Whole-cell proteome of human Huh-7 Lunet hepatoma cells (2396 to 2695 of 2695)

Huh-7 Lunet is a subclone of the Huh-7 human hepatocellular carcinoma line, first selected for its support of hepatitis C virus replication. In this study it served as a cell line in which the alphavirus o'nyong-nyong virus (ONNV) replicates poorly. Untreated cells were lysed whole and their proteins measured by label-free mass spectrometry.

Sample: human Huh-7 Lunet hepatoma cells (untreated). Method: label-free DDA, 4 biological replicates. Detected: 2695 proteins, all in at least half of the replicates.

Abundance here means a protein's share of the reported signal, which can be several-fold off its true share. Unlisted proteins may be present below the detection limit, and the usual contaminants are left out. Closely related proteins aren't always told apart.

2396. WASH complex subunit 2A (WASHC2A/WASHC2C) | 21 ppm, seen in 3 of 4
2397. Rho GTPase-activating protein 18 (ARHGAP18) | 21 ppm
2398. UDP-glucose 4-epimerase (GALE) | 21 ppm
2399. 1-phosphatidylinositol 4,5-bisphosphate phosphodiesterase beta-3 (PLCB3) | 21 ppm, seen in 3 of 4
2400. Large neutral amino acids transporter small subunit 1 (SLC7A5) | 21 ppm, seen in 2 of 4
2401. Cytotoxic granule associated RNA binding protein TIA1 (TIA1) | 21 ppm, seen in 2 of 4
2402. Iron-sulfur cluster assembly 1 homolog, mitochondrial (ISCA1) | 21 ppm, seen in 3 of 4
2403. RNA polymerase-associated protein LEO1 (LEO1) | 21 ppm, seen in 2 of 4
2404. UDP-N-acetylglucosamine--peptide N-acetylglucosaminyltransferase 110 kDa subunit (OGT) | 21 ppm
2405. Rabankyrin-5 (ANKFY1) | 21 ppm
2406. DnaJ homolog subfamily C member 2 (DNAJC2) | 21 ppm, seen in 2 of 4
2407. 1,4-alpha-glucan-branching enzyme (GBE1) | 21 ppm, seen in 2 of 4
2408. NADH dehydrogenase [ubiquinone] 1 beta subcomplex subunit 9 (NDUFB9) | 21 ppm, seen in 2 of 4
2409. THO complex subunit 3 (THOC3) | 21 ppm, seen in 2 of 4
2410. Peptide-N(4)-(N-acetyl-beta-glucosaminyl)asparagine amidase (NGLY1) | 21 ppm, seen in 2 of 4
2411. 5'-nucleotidase domain-containing protein 2 (NT5DC2) | 21 ppm, seen in 3 of 4
2412. Nidogen-1 (NID1) | 21 ppm, seen in 3 of 4
2413. DNA-directed RNA polymerase II subunit RPB11-b2 (POLR2J3/POLR2J2/POLR2J) | 20 ppm, seen in 2 of 4
2414. N-alpha-acetyltransferase 10 (NAA10) | 20 ppm, seen in 3 of 4
2415. Acetyl-CoA carboxylase 1 (ACACA) | 20 ppm
2416. Golgin subfamily A member 2 (GOLGA2) | 20 ppm, seen in 3 of 4
2417. Leucine-rich repeat-containing protein 40 (LRRC40) | 20 ppm, seen in 3 of 4
2418. Protein 4.1 (EPB41) | 20 ppm, seen in 3 of 4
2419. Melanoma-associated antigen B2 (MAGEB2) | 20 ppm, seen in 3 of 4
2420. S-phase kinase-associated protein 2 (SKP2) | 20 ppm, seen in 2 of 4
2421. Pre-mRNA-splicing regulator WTAP (WTAP) | 20 ppm
2422. Exosome complex exonuclease RRP44 (DIS3) | 20 ppm, seen in 3 of 4
2423. Phosphopantothenate--cysteine ligase (PPCS) | 20 ppm, seen in 2 of 4
2424. F-box-like/WD repeat-containing protein TBL1XR1 (TBL1XR1) | 20 ppm, seen in 3 of 4
2425. RNA-binding protein with serine-rich domain 1 (RNPS1) | 20 ppm, seen in 2 of 4
2426. Kanadaptin (SLC4A1AP) | 20 ppm, seen in 3 of 4
2427. 3-hydroxy-3-methylglutaryl-coenzyme A reductase (HMGCR) | 20 ppm, seen in 3 of 4
2428. RNA-binding protein 27 (RBM27) | 20 ppm, seen in 3 of 4
2429. Elongator complex protein 3 (ELP3) | 20 ppm, seen in 3 of 4
2430. Axin interactor, dorsalization-associated protein (AIDA) | 20 ppm, seen in 2 of 4
2431. Ubiquitin-like domain-containing CTD phosphatase 1 (UBLCP1) | 20 ppm
2432. Complex I assembly factor TIMMDC1, mitochondrial (TIMMDC1) | 20 ppm, seen in 3 of 4
2433. Pumilio homolog 1 (PUM1) | 19 ppm, seen in 3 of 4
2434. AP-3 complex subunit mu-1 (AP3M1) | 19 ppm, seen in 2 of 4
2435. Alpha- and gamma-adaptin-binding protein p34 (AAGAB) | 19 ppm, seen in 2 of 4
2436. Regulator of nonsense transcripts 2 (UPF2) | 19 ppm, seen in 3 of 4
2437. Lipopolysaccharide-responsive and beige-like anchor protein (LRBA) | 19 ppm
2438. Protein CASP (CUX1) | 19 ppm, seen in 3 of 4
2439. Serine/threonine-protein kinase MARK2 (MARK2) | 19 ppm
2440. GPN-loop GTPase 1 (GPN1) | 19 ppm, seen in 2 of 4
2441. Sorting nexin-9 (SNX9) | 19 ppm, seen in 3 of 4
2442. DNA-directed RNA polymerase II subunit RPB1 (POLR2A) | 19 ppm, seen in 3 of 4
2443. AT-rich interactive domain-containing protein 1A (ARID1A) | 19 ppm, seen in 2 of 4
2444. FK506-binding protein 15 (FKBP15) | 19 ppm, seen in 3 of 4
2445. NADH dehydrogenase [ubiquinone] 1 alpha subcomplex assembly factor 4 (NDUFAF4) | 19 ppm, seen in 2 of 4
2446. U3 small nucleolar ribonucleoprotein protein IMP4 (IMP4) | 18 ppm, seen in 2 of 4
2447. GTPase Era, mitochondrial (ERAL1) | 18 ppm, seen in 3 of 4
2448. Importin subunit alpha-5 (KPNA1) | 18 ppm, seen in 2 of 4
2449. Probable ATP-dependent RNA helicase DDX56 (DDX56) | 18 ppm, seen in 3 of 4
2450. Protein transport protein Sec24B (SEC24B) | 18 ppm, seen in 2 of 4
2451. U2 snRNP-associated SURP motif-containing protein (U2SURP) | 18 ppm, seen in 2 of 4
2452. C-Jun-amino-terminal kinase-interacting protein 4 (SPAG9) | 18 ppm, seen in 3 of 4
2453. RNA-binding protein FXR2 (FXR2) | 18 ppm, seen in 2 of 4
2454. UDP-glucuronosyltransferase 2B4 (UGT2B4) | 18 ppm, seen in 2 of 4
2455. Serine/threonine-protein kinase PAK 4 (PAK4) | 18 ppm, seen in 2 of 4
2456. Serpin B6 (SERPINB6) | 18 ppm, seen in 2 of 4
2457. DNA-directed RNA polymerases I, II, and III subunit RPABC5 (POLR2L) | 18 ppm, seen in 2 of 4
2458. Fanconi anemia group I protein (FANCI) | 18 ppm
2459. Lysine-specific demethylase 3B (KDM3B) | 18 ppm, seen in 3 of 4
2460. DNA-directed RNA polymerase I subunit RPA49 (POLR1E) | 18 ppm, seen in 2 of 4
2461. MOB-like protein phocein (MOB4) | 18 ppm, seen in 2 of 4
2462. H/ACA ribonucleoprotein complex subunit 1 (GAR1) | 18 ppm, seen in 2 of 4
2463. ATP-dependent RNA helicase SUPV3L1, mitochondrial (SUPV3L1) | 18 ppm, seen in 2 of 4
2464. DNA repair protein XRCC4 (XRCC4) | 18 ppm
2465. Cancer-related nucleoside-triphosphatase (NTPCR) | 18 ppm, seen in 2 of 4
2466. Endophilin-B2 (SH3GLB2) | 18 ppm, seen in 3 of 4
2467. Battenin (CLN3) | 17 ppm, seen in 2 of 4
2468. CCR4-NOT transcription complex subunit 2 (CNOT2) | 17 ppm, seen in 2 of 4
2469. Collagen alpha-1(XVIII) chain (COL18A1) | 17 ppm, seen in 2 of 4
2470. 60S ribosomal export protein NMD3 (NMD3) | 17 ppm, seen in 2 of 4
2471. Probable RNA-binding protein 19 (RBM19) | 17 ppm
2472. 26S proteasome non-ATPase regulatory subunit 10 (PSMD10) | 17 ppm, seen in 3 of 4
2473. Scaffold protein ILK (ILK) | 17 ppm, seen in 2 of 4
2474. Splicing factor 3B subunit 5 (SF3B5) | 17 ppm, seen in 2 of 4
2475. Alpha-1,6-mannosyl-glycoprotein 2-beta-N-acetylglucosaminyltransferase (MGAT2) | 17 ppm, seen in 2 of 4
2476. Protein phosphatase methylesterase 1 (PPME1) | 17 ppm, seen in 2 of 4
2477. Guanine nucleotide-binding protein G(I)/G(S)/G(O) subunit gamma-12 (GNG12) | 17 ppm, seen in 2 of 4
2478. V-type proton ATPase subunit S1 (ATP6AP1) | 17 ppm, seen in 2 of 4
2479. Syntaxin-18 (STX18) | 17 ppm, seen in 2 of 4
2480. Charged multivesicular body protein 2a (CHMP2A) | 17 ppm, seen in 2 of 4
2481. Aminoacyl tRNA synthase complex-interacting multifunctional protein 2 (AIMP2) | 17 ppm, seen in 2 of 4
2482. Fructose-1,6-bisphosphatase 1 (FBP1) | 17 ppm, seen in 2 of 4
2483. E3 ubiquitin-protein ligase RNF126 (RNF126) | 17 ppm, seen in 2 of 4
2484. Muscleblind-like protein 1 (MBNL1) | 17 ppm, seen in 2 of 4
2485. RNA 3'-terminal phosphate cyclase (RTCA) | 17 ppm, seen in 2 of 4
2486. Large ribosomal subunit protein mL48 (MRPL48) | 16 ppm, seen in 2 of 4
2487. Nucleus accumbens-associated protein 1 (NACC1/NACC2) | 16 ppm, seen in 3 of 4
2488. Acyl-CoA:lysophosphatidylglycerol acyltransferase 1 (LPGAT1) | 16 ppm, seen in 2 of 4
2489. Asialoglycoprotein receptor 1 (ASGR1) | 16 ppm, seen in 2 of 4
2490. AP-2 complex subunit alpha-2 (AP2A2) | 16 ppm, seen in 2 of 4
2491. Enoyl-CoA hydratase domain-containing protein 3, mitochondrial (ECHDC3) | 16 ppm, seen in 2 of 4
2492. Nucleolar protein 6 (NOL6) | 16 ppm, seen in 3 of 4
2493. Large ribosomal subunit protein mL38 (MRPL38) | 16 ppm, seen in 2 of 4
2494. Sorting nexin-6 (SNX6) | 16 ppm, seen in 2 of 4
2495. Phosphatidylinositol transfer protein alpha isoform (PITPNA) | 16 ppm, seen in 2 of 4
2496. Leucine-rich repeat and WD repeat-containing protein 1 (LRWD1) | 16 ppm, seen in 2 of 4
2497. Ribonucleases P/MRP protein subunit POP1 (POP1) | 16 ppm, seen in 3 of 4
2498. ATP-dependent RNA helicase DHX30 (DHX30) | 16 ppm, seen in 3 of 4
2499. Hippocalcin-like protein 1 (HPCAL1) | 16 ppm, seen in 2 of 4
2500. Low-density lipoprotein receptor (LDLR) | 16 ppm, seen in 3 of 4
2501. Ras-related protein Rap-1A (RAP1A) | 16 ppm, seen in 2 of 4
2502. Neurochondrin (NCDN) | 16 ppm, seen in 3 of 4
2503. Small ribosomal subunit protein uS2m (MRPS2) | 16 ppm, seen in 2 of 4
2504. Actin nucleation-promoting factor WASL (WASL) | 16 ppm, seen in 2 of 4
2505. Ubiquitin-conjugating enzyme E2 H (UBE2H) | 16 ppm, seen in 2 of 4
2506. Extended synaptotagmin-2 (ESYT2) | 16 ppm
2507. Mitochondrial inner membrane protein OXA1L (OXA1L) | 15 ppm, seen in 2 of 4
2508. Cilia- and flagella-associated protein 20 (CFAP20) | 15 ppm, seen in 2 of 4
2509. 182 kDa tankyrase-1-binding protein (TNKS1BP1) | 15 ppm, seen in 2 of 4
2510. Phosphorylated adapter RNA export protein (PHAX) | 15 ppm, seen in 3 of 4
2511. Cyclin-dependent kinase 2 (CDK2) | 15 ppm, seen in 2 of 4
2512. Glutaryl-CoA dehydrogenase, mitochondrial (GCDH) | 15 ppm, seen in 2 of 4
2513. Ladinin-1 (LAD1) | 15 ppm, seen in 3 of 4
2514. Gelsolin (GSN) | 15 ppm, seen in 2 of 4
2515. Diphosphoinositol polyphosphate phosphohydrolase 1 (NUDT3) | 15 ppm, seen in 2 of 4
2516. Mitochondrial import inner membrane translocase subunit Tim29 (TIMM29) | 15 ppm, seen in 2 of 4
2517. Nuclear pore complex protein Nup160 (NUP160) | 15 ppm, seen in 2 of 4
2518. Sorting nexin-27 (SNX27) | 15 ppm, seen in 2 of 4
2519. Protein FAM241B (FAM241B) | 15 ppm, seen in 2 of 4
2520. Microtubule-associated protein 1B (MAP1B) | 15 ppm
2521. Helicase MOV-10 (MOV10) | 15 ppm, seen in 3 of 4
2522. Pre-mRNA-splicing factor ATP-dependent RNA helicase DHX16 (DHX16) | 15 ppm
2523. Ragulator complex protein LAMTOR2 (LAMTOR2) | 14 ppm, seen in 2 of 4
2524. Pachytene checkpoint protein 2 homolog (TRIP13) | 14 ppm
2525. Deoxyribose-phosphate aldolase (DERA) | 14 ppm, seen in 2 of 4
2526. Cleavage and polyadenylation specificity factor subunit 2 (CPSF2) | 14 ppm, seen in 2 of 4
2527. Fanconi anemia group D2 protein (FANCD2) | 14 ppm, seen in 3 of 4
2528. Cyclin-dependent kinase 11B (CDK11B/CDK11A) | 14 ppm, seen in 2 of 4
2529. Guanine deaminase (GDA) | 14 ppm, seen in 2 of 4
2530. Serine protease inhibitor Kazal-type 1 (SPINK1) | 14 ppm, seen in 2 of 4
2531. Heme oxygenase 2 (HMOX2) | 14 ppm, seen in 2 of 4
2532. Palladin (PALLD) | 14 ppm, seen in 2 of 4
2533. Pre-mRNA-splicing factor SYF1 (XAB2) | 14 ppm, seen in 3 of 4
2534. Double-strand-break repair protein rad21 homolog (RAD21) | 14 ppm, seen in 2 of 4
2535. Protein transport protein Sec16A (SEC16A) | 14 ppm, seen in 2 of 4
2536. Peroxisomal bifunctional enzyme (EHHADH) | 14 ppm, seen in 2 of 4
2537. Bifunctional arginine demethylase and lysyl-hydroxylase JMJD6 (JMJD6) | 14 ppm, seen in 2 of 4
2538. Epidermal growth factor receptor kinase substrate 8-like protein 3 (EPS8L3) | 14 ppm, seen in 2 of 4
2539. PCNA-associated factor (PCLAF) | 14 ppm, seen in 2 of 4
2540. Mitogen-activated protein kinase kinase kinase kinase 4 (MAP4K4/MINK1) | 14 ppm, seen in 2 of 4
2541. Kinesin-like protein KIF23 (KIF23) | 14 ppm, seen in 2 of 4
2542. RNA-binding protein 4B (RBM4B) | 14 ppm, seen in 2 of 4
2543. Lipoma-preferred partner (LPP) | 14 ppm, seen in 2 of 4
2544. Prolyl 4-hydroxylase subunit alpha-2 (P4HA2) | 14 ppm, seen in 2 of 4
2545. Peroxisomal membrane protein PEX13 (PEX13) | 14 ppm, seen in 3 of 4
2546. Ras-related protein Rap-2b (RAP2B) | 13 ppm, seen in 2 of 4
2547. Uracil-DNA glycosylase (UNG) | 13 ppm, seen in 2 of 4
2548. Apolipoprotein L2 (APOL2) | 13 ppm, seen in 2 of 4
2549. Hepatocyte nuclear factor 1-alpha (HNF1A) | 13 ppm, seen in 2 of 4
2550. Glomulin (GLMN) | 13 ppm
2551. Kinesin-like protein KIF11 (KIF11) | 13 ppm, seen in 2 of 4
2552. Probable cytosolic iron-sulfur protein assembly protein CIAO1 (CIAO1) | 13 ppm, seen in 2 of 4
2553. Ribonuclease H2 subunit B (RNASEH2B) | 13 ppm, seen in 2 of 4
2554. Small ribosomal subunit protein bS21m (MRPS21) | 13 ppm, seen in 2 of 4
2555. Geranylgeranyl transferase type-2 subunit alpha (RABGGTA) | 13 ppm, seen in 2 of 4
2556. Reduced folate transporter (SLC19A1) | 13 ppm, seen in 2 of 4
2557. Transmembrane protein with metallophosphoesterase domain (TMPPE) | 13 ppm, seen in 2 of 4
2558. Adhesion G-protein coupled receptor G6 (ADGRG6) | 13 ppm, seen in 2 of 4
2559. SH3 domain-binding glutamic acid-rich-like protein 2 (SH3BGRL2) | 13 ppm, seen in 2 of 4
2560. Protein SDA1 homolog (SDAD1) | 13 ppm, seen in 2 of 4
2561. Receptor-type tyrosine-protein phosphatase kappa (PTPRK) | 13 ppm, seen in 2 of 4
2562. Palmdelphin (PALMD) | 13 ppm, seen in 2 of 4
2563. Transforming growth factor-beta-induced protein ig-h3 (TGFBI) | 13 ppm, seen in 2 of 4
2564. Iron-sulfur clusters transporter ABCB7, mitochondrial (ABCB7) | 13 ppm, seen in 2 of 4
2565. Centrosomal protein of 170 kDa (CEP170) | 13 ppm, seen in 2 of 4
2566. Large ribosomal subunit protein uL3m (MRPL3) | 13 ppm, seen in 2 of 4
2567. Torsin-1A-interacting protein 2 (TOR1AIP2) | 13 ppm, seen in 2 of 4
2568. Microtubule-actin cross-linking factor 1, isoforms 1/2/3/4/5 (MACF1) | 12 ppm
2569. TBC1 domain family member 17 (TBC1D17) | 12 ppm, seen in 2 of 4
2570. ER membrane protein complex subunit 8 (EMC8) | 12 ppm, seen in 2 of 4
2571. VIP36-like protein (LMAN2L) | 12 ppm, seen in 2 of 4
2572. Small ribosomal subunit protein uS5m (MRPS5) | 12 ppm, seen in 2 of 4
2573. Structural maintenance of chromosomes protein 1A (SMC1A) | 12 ppm
2574. Inositol hexakisphosphate and diphosphoinositol-pentakisphosphate kinase 2 (PPIP5K2) | 12 ppm, seen in 2 of 4
2575. mRNA turnover protein 4 homolog (MRTO4) | 12 ppm, seen in 2 of 4
2576. Cyclin-dependent kinase 4 (CDK4) | 12 ppm, seen in 2 of 4
2577. DNA polymerase delta subunit 2 (POLD2) | 12 ppm, seen in 2 of 4
2578. Casein kinase II subunit alpha' (CSNK2A2) | 12 ppm, seen in 2 of 4
2579. CCR4-NOT transcription complex subunit 7 (CNOT7) | 12 ppm, seen in 2 of 4
2580. Negative elongation factor B (NELFB) | 12 ppm, seen in 2 of 4
2581. GTP-binding protein 1 (GTPBP1) | 12 ppm, seen in 2 of 4
2582. YTH domain-containing family protein 1 (YTHDF1) | 12 ppm, seen in 2 of 4
2583. THO complex subunit 1 (THOC1) | 12 ppm, seen in 2 of 4
2584. Putative protein-lysine deacylase ABHD14B (ABHD14B) | 12 ppm, seen in 2 of 4
2585. Retinol dehydrogenase 13 (RDH13) | 12 ppm, seen in 2 of 4
2586. Thrombospondin-1 (THBS1) | 12 ppm, seen in 2 of 4
2587. Glycogen debranching enzyme (AGL) | 12 ppm
2588. FAST kinase domain-containing protein 2, mitochondrial (FASTKD2) | 12 ppm, seen in 2 of 4
2589. Structural maintenance of chromosomes protein 3 (SMC3) | 12 ppm
2590. STE20-like serine/threonine-protein kinase (SLK) | 12 ppm, seen in 3 of 4
2591. Sorting nexin-17 (SNX17) | 12 ppm
2592. Required for excision 1-B domain-containing protein (REX1BD) | 12 ppm, seen in 2 of 4
2593. Epidermal growth factor receptor substrate 15 (EPS15) | 12 ppm, seen in 2 of 4
2594. TBC1 domain family member 4 (TBC1D4) | 11 ppm, seen in 3 of 4
2595. Aurora kinase A (AURKA) | 11 ppm, seen in 2 of 4
2596. Prostaglandin reductase 2 (PTGR2) | 11 ppm, seen in 2 of 4
2597. Polyhomeotic-like protein 2 (PHC2/PHC3) | 11 ppm, seen in 2 of 4
2598. Chloride channel CLIC-like protein 1 (CLCC1) | 11 ppm, seen in 2 of 4
2599. Histone PARylation factor 1 (HPF1) | 11 ppm, seen in 2 of 4
2600. Inositol-trisphosphate 3-kinase A (ITPKA) | 11 ppm, seen in 2 of 4
2601. ATP synthase mitochondrial F1 complex assembly factor 1 (ATPAF1) | 11 ppm, seen in 2 of 4
2602. pre-rRNA 2'-O-ribose RNA methyltransferase FTSJ3 (FTSJ3) | 11 ppm, seen in 2 of 4
2603. Serine/arginine-rich splicing factor 12 (SRSF12/SRSF10) | 11 ppm, seen in 2 of 4
2604. Ribosome biogenesis protein BRX1 homolog (BRIX1) | 11 ppm, seen in 2 of 4
2605. Probable serine carboxypeptidase CPVL (CPVL) | 11 ppm, seen in 2 of 4
2606. RNA polymerase-associated protein CTR9 homolog (CTR9) | 11 ppm, seen in 2 of 4
2607. Nucleolar transcription factor 1 (UBTF) | 11 ppm, seen in 2 of 4
2608. Serine/threonine-protein kinase Nek9 (NEK9) | 11 ppm, seen in 2 of 4
2609. Wings apart-like protein homolog (WAPL) | 11 ppm, seen in 2 of 4
2610. Transcription intermediary factor 1-alpha (TRIM24) | 11 ppm, seen in 2 of 4
2611. Junction plakoglobin (JUP) | 11 ppm, seen in 2 of 4
2612. Serine/threonine-protein phosphatase 6 regulatory subunit 2 (PPP6R2) | 11 ppm, seen in 2 of 4
2613. Death-inducer obliterator 1 (DIDO1) | 11 ppm, seen in 2 of 4
2614. WD repeat and FYVE domain-containing protein 1 (WDFY1) | 11 ppm, seen in 2 of 4
2615. E3 ubiquitin-protein ligase TRIM71 (TRIM71) | 11 ppm, seen in 2 of 4
2616. E3 ubiquitin-protein ligase RING2 (RNF2) | 11 ppm, seen in 2 of 4
2617. Syntaxin-3 (STX3) | 11 ppm, seen in 2 of 4
2618. ER membrane protein complex subunit 3 (EMC3) | 11 ppm, seen in 2 of 4
2619. DNA-directed RNA polymerase II subunit RPB7 (POLR2G) | 11 ppm, seen in 2 of 4
2620. Anaphase-promoting complex subunit 7 (ANAPC7) | 11 ppm, seen in 2 of 4
2621. NudC domain-containing protein 1 (NUDCD1) | 11 ppm, seen in 2 of 4
2622. Short-chain specific acyl-CoA dehydrogenase, mitochondrial (ACADS) | 11 ppm, seen in 2 of 4
2623. U3 small nucleolar RNA-associated protein 14 homolog A (UTP14A) | 11 ppm
2624. Ubiquitin-conjugating enzyme E2 Q1 (UBE2Q1) | 10 ppm, seen in 2 of 4
2625. Aldehyde dehydrogenase family 16 member A1 (ALDH16A1) | 10 ppm, seen in 2 of 4
2626. Vesicle transport protein SFT2B (SFT2D2) | 10 ppm, seen in 2 of 4
2627. Carboxypeptidase M (CPM) | 10 ppm, seen in 2 of 4
2628. RNA-binding protein 33 (RBM33) | 10 ppm, seen in 2 of 4
2629. NADH dehydrogenase [ubiquinone] 1 alpha subcomplex subunit 11 (NDUFA11) | 10 ppm, seen in 2 of 4
2630. Splicing factor YJU2 (YJU2) | 10 ppm, seen in 2 of 4
2631. Integrator complex subunit 3 (INTS3) | 10 ppm, seen in 2 of 4
2632. Rho guanine nucleotide exchange factor 1 (ARHGEF1) | 10 ppm, seen in 2 of 4
2633. Mitochondrial intermediate peptidase (MIPEP) | 10 ppm, seen in 2 of 4
2634. Ribosome production factor 2 homolog (RPF2) | 10 ppm, seen in 2 of 4
2635. E3 ubiquitin-protein ligase RBBP6 (RBBP6) | 10 ppm, seen in 2 of 4
2636. Regucalcin (RGN) | 10 ppm, seen in 2 of 4
2637. Small subunit processome component 20 homolog (UTP20) | 10 ppm, seen in 3 of 4
2638. Nuclear receptor coactivator 5 (NCOA5) | 10 ppm, seen in 2 of 4
2639. Gasdermin-E (GSDME) | 10 ppm, seen in 2 of 4
2640. Small ribosomal subunit protein uS15m (MRPS15) | 9.9 ppm, seen in 2 of 4
2641. BSD domain-containing protein 1 (BSDC1) | 9.9 ppm, seen in 2 of 4
2642. Signal-induced proliferation-associated 1-like protein 3 (SIPA1L3) | 9.7 ppm, seen in 2 of 4
2643. [Pyruvate dehydrogenase (acetyl-transferring)] kinase isozyme 3, mitochondrial (PDK3) | 9.6 ppm, seen in 2 of 4
2644. Rho-associated protein kinase 1 (ROCK1) | 9.5 ppm, seen in 2 of 4
2645. Neuronal cell adhesion molecule (NRCAM) | 9.5 ppm, seen in 2 of 4
2646. tRNA (adenine(58)-N(1))-methyltransferase non-catalytic subunit TRM6 (TRMT6) | 9.5 ppm, seen in 2 of 4
2647. Zinc finger protein 787 (ZNF787) | 9.4 ppm, seen in 2 of 4
2648. tRNA (guanine(26)-N(2))-dimethyltransferase (TRMT1) | 9.4 ppm, seen in 2 of 4
2649. WD repeat-containing protein 48 (WDR48) | 9.4 ppm, seen in 2 of 4
2650. Acetyl-coenzyme A synthetase, cytoplasmic (ACSS2) | 9.3 ppm, seen in 2 of 4
2651. TOX high mobility group box family member 4 (TOX4) | 9.3 ppm, seen in 2 of 4
2652. Serine palmitoyltransferase 3 (SPTLC3) | 9.2 ppm, seen in 2 of 4
2653. Uncharacterized protein C1orf122 (C1orf122) | 9.2 ppm, seen in 2 of 4
2654. Nucleotide exchange factor SIL1 (SIL1) | 9.1 ppm, seen in 2 of 4
2655. Cochlin (COCH) | 9.1 ppm, seen in 2 of 4
2656. Cullin-4A (CUL4A) | 9.1 ppm, seen in 2 of 4
2657. Sodium- and chloride-dependent GABA transporter 3 (SLC6A11) | 9 ppm, seen in 2 of 4
2658. Glutathione peroxidase 1 (GPX1) | 8.9 ppm, seen in 2 of 4
2659. Transgelin (TAGLN) | 8.8 ppm, seen in 2 of 4
2660. Ferric-chelate reductase 1 (FRRS1) | 8.7 ppm, seen in 2 of 4
2661. Sperm-associated antigen 5 (SPAG5) | 8.6 ppm, seen in 2 of 4
2662. Disintegrin and metalloproteinase domain-containing protein 9 (ADAM9) | 8.6 ppm, seen in 2 of 4
2663. 4-aminobutyrate aminotransferase, mitochondrial (ABAT) | 8.5 ppm, seen in 2 of 4
2664. Chronophin (PDXP) | 8.5 ppm, seen in 2 of 4
2665. CAP-Gly domain-containing linker protein 2 (CLIP2) | 8.5 ppm, seen in 2 of 4
2666. Lymphoid-specific helicase (HELLS) | 8.4 ppm, seen in 2 of 4
2667. Glucoside xylosyltransferase 1 (GXYLT1) | 8.3 ppm, seen in 2 of 4
2668. Replication factor C subunit 3 (RFC3) | 8.3 ppm, seen in 2 of 4
2669. Rac GTPase-activating protein 1 (RACGAP1) | 8.2 ppm, seen in 2 of 4
2670. AN1-type zinc finger protein 5 (ZFAND5) | 8.2 ppm, seen in 2 of 4
2671. Pumilio homolog 3 (PUM3) | 8.1 ppm, seen in 2 of 4
2672. Bis(5'-nucleosyl)-tetraphosphatase [asymmetrical] (NUDT2) | 7.9 ppm, seen in 2 of 4
2673. Ras-related GTP-binding protein C (RRAGC/RRAGD) | 7.9 ppm, seen in 2 of 4
2674. WD repeat-containing protein 62 (WDR62) | 7.8 ppm, seen in 2 of 4
2675. Ras-related protein Rab-12 (RAB12) | 7.8 ppm, seen in 2 of 4
2676. Selenide, water dikinase 2 (SEPHS2) | 7.7 ppm, seen in 2 of 4
2677. Mini-chromosome maintenance complex-binding protein (MCMBP) | 7.5 ppm, seen in 3 of 4
2678. GH3 domain-containing protein (GHDC) | 7.5 ppm, seen in 2 of 4
2679. TGF-beta receptor type-2 (TGFBR2) | 7.4 ppm, seen in 2 of 4
2680. Y-box-binding protein 3 (YBX3) | 7.3 ppm, seen in 2 of 4
2681. E3 ubiquitin/ISG15 ligase TRIM25 (TRIM25) | 7.3 ppm, seen in 2 of 4
2682. Golgin subfamily A member 3 (GOLGA3) | 7.3 ppm, seen in 2 of 4
2683. mRNA-capping enzyme (RNGTT) | 7.2 ppm, seen in 2 of 4
2684. Phosphatidylinositol 4-kinase type 2-alpha (PI4K2A) | 7 ppm, seen in 2 of 4
2685. Protein Hook homolog 1 (HOOK1) | 7 ppm, seen in 2 of 4
2686. Ubiquitin carboxyl-terminal hydrolase 11 (USP11) | 7 ppm, seen in 2 of 4
2687. Phospholipase A-2-activating protein (PLAA) | 6.9 ppm, seen in 2 of 4
2688. Ubiquitin-associated protein 2 (UBAP2) | 6.9 ppm, seen in 2 of 4
2689. Golgin subfamily A member 5 (GOLGA5) | 6.6 ppm, seen in 2 of 4
2690. Tetratricopeptide repeat protein 38 (TTC38) | 6.5 ppm, seen in 2 of 4
2691. Presequence protease, mitochondrial (PITRM1) | 6.3 ppm, seen in 3 of 4
2692. Methylcrotonoyl-CoA carboxylase subunit alpha, mitochondrial (MCCC1) | 5.7 ppm, seen in 2 of 4
2693. Retinoic acid receptor RXR-alpha (RXRA/RXRG) | 5.7 ppm, seen in 2 of 4
2694. Myosin-10 (MYH10) | 3.5 ppm, seen in 2 of 4
2695. Desmoglein-2 (DSG2) | 3.3 ppm, seen in 2 of 4